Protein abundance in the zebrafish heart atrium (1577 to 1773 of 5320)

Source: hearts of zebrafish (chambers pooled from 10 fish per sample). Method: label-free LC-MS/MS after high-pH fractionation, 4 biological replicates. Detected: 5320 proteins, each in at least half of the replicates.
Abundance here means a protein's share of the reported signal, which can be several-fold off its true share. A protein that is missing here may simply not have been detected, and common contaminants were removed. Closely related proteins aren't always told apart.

tgm2b (transglutaminase 2b): 32 ppm; tcap (titin-cap (telethonin)): 32 ppm; spg7 (spastic paraplegia 7): 32 ppm; prdx4 (peroxiredoxin 4): 32 ppm; grhpra (glyoxylate reductase/hydroxypyruvate reductase a): 32 ppm; slirp (SRA stem-loop interacting RNA binding protein): 32 ppm; vps29 (Vacuolar protein sorting-associated protein 29): 32 ppm; u2af2b (U2 small nuclear RNA auxiliary factor 2b): 32 ppm; sara2 (SAR1 homolog B (S. cerevisiae)): 32 ppm; abhd11 (sn-1-specific diacylglycerol lipase ABHD11): 32 ppm; ak3 (adenylate kinase 3): 32 ppm; fbp1a (fructose-1,6-bisphosphatase 1a): 32 ppm; serpinh1a (serpin peptidase inhibitor, clade H (heat shock protein 47), member 1a): 32 ppm; usp9 (ubiquitin specific peptidase 9): 32 ppm; mars (methionine-tRNA synthetase): 32 ppm; vcam1b (vascular cell adhesion molecule 1): 32 ppm; csnk1a1 (casein kinase 1, alpha 1): 32 ppm; edf1 (Endothelial differentiation-related factor 1 homolog): 32 ppm; zgc:110655 (pyrroline-5-carboxylate reductase 1b): 32 ppm; pip4k2ca (phosphatidylinositol-4-phosphate 5-kinase, type II): 32 ppm; tmem11 (Transmembrane protein 11, mitochondrial): 32 ppm.
aldh5a1 (aldehyde dehydrogenase 5 family, member A1 (succinate-semialdehyde dehydrogenase)): 32 ppm; fam213aa (family with sequence similarity 213, member Aa): 32 ppm; vps13a (vacuolar protein sorting 13 homolog A (S. cerevisiae)): 32 ppm; prpf19 (PRP19/PSO4 homolog (S. cerevisiae)): 31 ppm; celf1 (cugbp, Elav-like family member 1): 31 ppm; lnpep (leucyl/cystinyl aminopeptidase): 31 ppm; prpf39 (PRP39 pre-mRNA processing factor 39 homolog (yeast)): 31 ppm; ppp2r5ea (protein phosphatase 2, regulatory subunit B, epsilon isoform a): 31 ppm; ENSDARP00000094269 (mitochondrial amidoxime reducing component 2): 31 ppm; cox6a1 (cytochrome c oxidase subunit VIa polypeptide 1): 31 ppm; nfkb2 (nuclear factor of kappa light polypeptide gene enhancer in B-cells 2, p49/p100): 31 ppm; scly (selenocysteine lyase): 31 ppm; nutf2 (nuclear transport factor 2): 31 ppm; pgam5 (Serine/threonine-protein phosphatase PGAM5, mitochondrial): 31 ppm; gclm (glutamate-cysteine ligase, modifier subunit): 31 ppm; cacna2d1a (calcium channel, voltage-dependent, alpha 2/delta subunit 1a): 31 ppm; nedd8 (neural precursor cell expressed, developmentally down-regulated 8): 31 ppm; hnrnpl2 (heterogeneous nuclear ribonucleoprotein L2): 31 ppm; kank4 (KN motif and ankyrin repeat domains 4): 31 ppm; sars2 (seryl-tRNA synthetase 2, mitochondrial): 31 ppm; gc (group-specific component (vitamin D binding protein)): 31 ppm.
rhot1a (ras homolog gene family, member T1a): 31 ppm; pde1a (phosphodiesterase 1A, calmodulin-dependent): 31 ppm; chmp4ba (charged multivesicular body protein 4B): 31 ppm; rbbp9 (retinoblastoma binding protein 9): 30 ppm; tardbp (TAR DNA binding protein): 30 ppm; txlnba (taxilin beta a): 30 ppm; plekha7b (pleckstrin homology domain containing, family A member 7b): 30 ppm; hnrnph1l (heterogeneous nuclear ribonucleoprotein H1, like): 30 ppm; anxa1b (annexin A1b): 30 ppm; si:ch211-105c13.3: 30 ppm; znf346 (zinc finger protein 346): 30 ppm; ephx1 (epoxide hydrolase 1, microsomal (xenobiotic)): 30 ppm; ubl4a (Ubiquitin-like protein 4A): 30 ppm; zgc:110339: 30 ppm; aldh18a1 (aldehyde dehydrogenase 18 family, member A1): 30 ppm; eif2s2 (eukaryotic translation initiation factor 2, subunit 2 beta): 30 ppm; atp6v1h (ATPase, H+ transporting, lysosomal, V1 subunit H): 30 ppm; eif4a2 (eukaryotic translation initiation factor 4A, isoform 2): 30 ppm; ufm1 (ubiquitin-fold modifier 1): 30 ppm; sub1b (SUB1 homolog b (S. cerevisiae)): 30 ppm; grsf1 (G-rich RNA sequence binding factor 1): 30 ppm.
prkag2a (protein kinase, AMP-activated, gamma 2 non-catalytic subunit a): 30 ppm; ttc19 (tetratricopeptide repeat domain 19): 30 ppm; map2k6 (mitogen-activated protein kinase kinase 6): 30 ppm; thoc5 (THO complex 5): 30 ppm; si:ch211-284b7.3 (chromosome 1 open reading frame 123): 30 ppm; fam136a (family with sequence similarity 136, member A): 30 ppm; C3 (complement component 3): 30 ppm; pfdn6 (prefoldin subunit 6): 30 ppm; seta (SET translocation (myeloid leukemia-associated) A): 30 ppm; hmbsa (hydroxymethylbilane synthase a): 30 ppm; mical3a (microtubule associated monooxygenase, calponin and LIM domain containing 3a): 30 ppm; dync1i2b (dynein, cytoplasmic 1, intermediate chain 2b): 30 ppm; nlrx1 (NLR family member X1): 30 ppm; snu13b (NHP2 non-histone chromosome protein 2-like 1b (S. cerevisiae)): 30 ppm; si:dkey-261m9.12 (si:dkey-261m9.12): 30 ppm; bhmt (betaine-homocysteine methyltransferase): 30 ppm; dhodh (dihydroorotate dehydrogenase): 30 ppm; trappc8 (trafficking protein particle complex 8): 29 ppm; dctn3 (dynactin 3 (p22)): 29 ppm; RPS27L (ribosomal protein S27, isoform 2): 29 ppm; scrn2 (Secernin-2): 29 ppm.
glo1 (glyoxalase 1): 29 ppm; hnrnpk (heterogeneous nuclear ribonucleoprotein K): 29 ppm; wbp4 (WW domain binding protein 4): 29 ppm; hspa12a (heat shock protein 12A): 29 ppm; atp5s (ATP synthase, H+ transporting, mitochondrial F0 complex, subunit s): 29 ppm; ada (adenosine deaminase): 29 ppm; jph2 (junctophilin 2): 29 ppm; AGO3: 29 ppm; txn (thioredoxin): 29 ppm; chl1a (cell adhesion molecule with homology to L1CAM (close homolog of L1) a): 29 ppm; BPHL (biphenyl hydrolase-like (serine hydrolase)): 29 ppm; mybpc2a (myosin binding protein C, fast type a): 29 ppm; dync1li2 (dynein, cytoplasmic 1, light intermediate chain 2): 29 ppm; hrasa (v-Ha-ras Harvey rat sarcoma viral oncogene homolog a): 29 ppm; tsta3 (tissue specific transplantation antigen P35B): 29 ppm; adka (adenosine kinase a): 29 ppm; kpna3 (karyopherin (importin) alpha 3): 29 ppm; sf3b1 (splicing factor 3b, subunit 1): 29 ppm; sart3 (squamous cell carcinoma antigen recognised by T cells 3): 29 ppm; cad (carbamoyl-phosphate synthetase 2, aspartate transcarbamylase, and dihydroorotase): 29 ppm; hagh (Hydroxyacylglutathione hydrolase, mitochondrial): 29 ppm.
FP074872.1 (von Willebrand factor A domain containing 5A): 29 ppm; ENSDARG00000092284: 29 ppm; cyfip1 (cytoplasmic FMR1 interacting protein 1): 29 ppm; hint2 (histidine triad nucleotide binding protein 2): 29 ppm; prkaa2 (protein kinase, AMP-activated, alpha 2 catalytic subunit): 29 ppm; tkta (transketolase): 29 ppm; hexb (hexosaminidase B (beta polypeptide)): 29 ppm; ppm1e (protein phosphatase 1E (PP2C domain containing)): 29 ppm; gdi1 (GDP dissociation inhibitor 1): 29 ppm; oat (ornithine aminotransferase): 28 ppm; aimp1 (aminoacyl tRNA synthetase complex-interacting multifunctional protein 1): 28 ppm; rpl36 (ribosomal protein L36): 28 ppm; atp6v0a1a (ATPase, H+ transporting, lysosomal V0 subunit a isoform 1a): 28 ppm; ctsla (cathepsin La): 28 ppm; slc16a1b (solute carrier family 16 (monocarboxylic acid transporters), member 1): 28 ppm; sec31b (Sec31 homolog B (S. cerevisiae)): 28 ppm; myhz2 (myosin, heavy polypeptide 2, fast muscle specific): 28 ppm; iqgap2 (IQ motif containing GTPase activating protein 2): 28 ppm; timm10 (Mitochondrial import inner membrane translocase subunit Tim10): 28 ppm; ezrb (ezrin b): 28 ppm; amacr (C1q and tumor necrosis factor related protein 3): 28 ppm.
mgst1.2 (microsomal glutathione S-transferase 1.2): 28 ppm; zgc:101858: 28 ppm; uros (uroporphyrinogen III synthase): 28 ppm; dars2 (aspartyl-tRNA synthetase 2, mitochondrial): 28 ppm; flnb (filamin B, beta (actin binding protein 278)): 28 ppm; atox1 (ATX1 antioxidant protein 1 homolog (yeast)): 28 ppm; cyb5a (cytochrome b5 type A (microsomal)): 28 ppm; sgut1 (SGT1, suppressor of G2 allele of SKP1 (S. cerevisiae)): 28 ppm; rrad (Ras-related associated with diabetes): 28 ppm; zgc:110319: 28 ppm; aars2 (alanyl-tRNA synthetase 2, mitochondrial (putative)): 28 ppm; upf1 (Regulator of nonsense transcripts 1): 28 ppm; phka2 (phosphorylase kinase, alpha 2 (liver)): 28 ppm; snrnp200 (small nuclear ribonucleoprotein 200 (U5)): 28 ppm; nudc (nuclear distribution gene C homolog): 28 ppm; ENSDARG00000092768 (methionyl aminopeptidase 2b): 28 ppm; tma7 (Translation machinery-associated protein 7): 28 ppm; atp6v1e1a: 28 ppm; rgn (regucalcin): 27 ppm; erh (Enhancer of rudimentary homolog): 27 ppm; klhl31 (kelch-like 31 (Drosophila)): 27 ppm.
tmed7 (transmembrane emp24 protein transport domain containing 7): 27 ppm; abcf2a (ATP-binding cassette, sub-family F (GCN20), member 2a): 27 ppm; neflb (neurofilament, light polypeptide b): 27 ppm; synj2bp (synaptojanin 2 binding protein): 27 ppm; ppox (protoporphyrinogen oxidase): 27 ppm; col1a1a (collagen, type I, alpha 1a): 27 ppm; lta4h (leukotriene A4 hydrolase): 27 ppm; LOC795632: 27 ppm; tbcb (tubulin folding cofactor B): 27 ppm; ENSDARG00000026491 (laminin, beta 1a): 27 ppm; f13a1a.1 (coagulation factor XIII, A1 polypeptide a, tandem duplicate 1): 27 ppm; qki2 (Protein quaking-B): 27 ppm; dub (duboraya): 27 ppm; acin1a (apoptotic chromatin condensation inducer 1a): 27 ppm; tomm34 (translocase of outer mitochondrial membrane 34): 27 ppm; tuba2 (tubulin, alpha 2): 27 ppm; foxk2 (forkhead box K2): 27 ppm; rps6ka3a (ribosomal protein S6 kinase, polypeptide 3a): 27 ppm; rbm8a (RNA-binding protein 8A): 27 ppm; ass1 (argininosuccinate synthetase 1): 27 ppm; rbbp4 (retinoblastoma binding protein 4): 27 ppm.
scn4ab (sodium channel, voltage-gated, type IV, alpha, b): 27 ppm; ddx3b: 27 ppm; msh6 (mutS homolog 6 (E. coli)): 27 ppm; LOC557266: 27 ppm; pycr1 (pyrroline-5-carboxylate reductase 1a): 27 ppm; CABZ01073795.1 (Uncharacterized protein): 27 ppm; lyrm7 (LYR motif containing 7): 27 ppm; mybpc1 (myosin binding protein C, slow type): 27 ppm; golga4 (golgin A4): 27 ppm; naa50 (N(alpha)-acetyltransferase 50, NatE catalytic subunit): 27 ppm; spast (Spastin): 27 ppm; larsb (leucyl-tRNA synthetase b): 27 ppm; agk (Acylglycerol kinase, mitochondrial): 27 ppm; camk1b (Uncharacterized protein): 27 ppm; chmp4c (Charged multivesicular body protein 4c): 26 ppm; uba7 (ubiquitin-like modifier activating enzyme 7): 26 ppm; phkb (phosphorylase kinase, beta): 26 ppm; coa7 (Cytochrome c oxidase assembly factor 7): 26 ppm; vps26a (Vacuolar protein sorting-associated protein 26A): 26 ppm; zgc:65894: 26 ppm; nomo (nodal modulator): 26 ppm.
fnta (farnesyltransferase, CAAX box, alpha): 26 ppm; xrn2 (5-3 exoribonuclease 2): 26 ppm; zak (sterile alpha motif and leucine zipper containing kinase AZK): 26 ppm; capg (capping protein (actin filament), gelsolin-like b): 26 ppm; bcap29 (B-cell receptor-associated protein 29): 26 ppm; ponzr1 (plac8 onzin related protein 1): 26 ppm; prpf8 (pre-mRNA processing factor 8): 26 ppm; taf15 (TAF15 RNA polymerase II, TATA box binding protein (TBP)-associated factor): 26 ppm.